== Small ribosomal subunit protein uS3 (rpsC) in Staphylococcus aureus [Q2FW12] ==

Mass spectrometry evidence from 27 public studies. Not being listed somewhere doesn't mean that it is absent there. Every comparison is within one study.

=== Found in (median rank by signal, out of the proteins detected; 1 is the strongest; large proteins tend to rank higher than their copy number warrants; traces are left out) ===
cultured cells; rank 29 of 1300 (22 studies, middle half 15 to 58)

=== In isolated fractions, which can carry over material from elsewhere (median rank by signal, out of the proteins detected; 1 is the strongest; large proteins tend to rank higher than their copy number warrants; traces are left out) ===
cultured cells, cytoplasm; rank 21 of 730 (1 study)
cultured cells, cell surface; rank 56 of 560 (3 studies, 1 to 64)
cultured cells, culture medium; rank 110 of 1400 (1 study)
cultured cells, insoluble fraction; rank 110 of 600 (1 study)

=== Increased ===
monensin-resistant mutant 2 vs susceptible parent strain, in Staphylococcus aureus USA300 JE2 strains grown in Mueller-Hinton broth: 1.4x (n=2)
monensin-resistant mutant 4 vs susceptible parent strain, in Staphylococcus aureus USA300 JE2 strains grown in Mueller-Hinton broth: 1.5x (n=2)

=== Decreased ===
3.13 µM I16 vs DMSO, stationary phase, in Staphylococcus aureus NCTC 8325 cultures in stationary growth phase: 1.6x (n=3)
6 h vs 3 h of growth, in secreted proteins from Staphylococcus aureus USA300 LAC cultures grown in TSB: 2.1x (n=4)
16 h vs 3 h of growth, in secreted proteins from Staphylococcus aureus USA300 LAC cultures grown in TSB: 1.9x (n=4)
cefazolin (16 µg/mL) vs untreated, in Staphylococcus aureus USA300 JE2 cultures in BHI broth: 1.9x (n=3)
growth in milk vs growth on BHI, in Staphylococcus aureus JE2 (MRSA) cultures grown on agar: 1.7x (n=5)

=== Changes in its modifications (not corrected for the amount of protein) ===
T171 phosphorylation (Q2FW12): acidic pH 5.5 vs pH 7.4, wild type, in Staphylococcus aureus NCTC 8325 cells: 5.9x higher (n=4)
T176 phosphorylation (Q2FW12): stp deletion vs wild type, in Staphylococcus aureus cultures exposed to acidic DMEM: 36x higher (n=4)
T176 phosphorylation (Q2FW12): stp deletion vs wild type, both at pH 5.5, in Staphylococcus aureus NCTC 8325 cells: 56x higher (n=4)